## LOC100806580 (Plasma membrane ATPase) in Glycine max

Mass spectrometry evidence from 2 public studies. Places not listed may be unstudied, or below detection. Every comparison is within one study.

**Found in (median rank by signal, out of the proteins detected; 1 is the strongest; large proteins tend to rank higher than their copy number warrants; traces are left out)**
root; rank 360 of 5500 (1 study)
radicle; rank 1500 of 3100 (1 study)

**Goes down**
radicles of germinating soybean seeds; 50 mM CaCl2 vs water: 2.3x (n=3)